# Bordetella pertussis queA S-adenosylmethionine:tRNA ribosyltransferase-isomerase [Q7VZ81]

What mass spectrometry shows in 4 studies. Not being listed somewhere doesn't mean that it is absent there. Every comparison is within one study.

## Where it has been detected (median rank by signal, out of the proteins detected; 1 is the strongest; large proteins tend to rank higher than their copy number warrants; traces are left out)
• cultured cells [#760 of 1500 (3 studies, 740 to 1300)]

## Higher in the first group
• Bordetella pertussis Tohama I cultured in Steiner-Scholte medium; iron-depleted vs iron-replete medium, wild type: 2.4-fold (n=4)
• Bordetella pertussis Tohama I cultured in Steiner-Scholte medium; iron-depleted vs iron-replete medium, hfq mutant: 4.2-fold (n=4)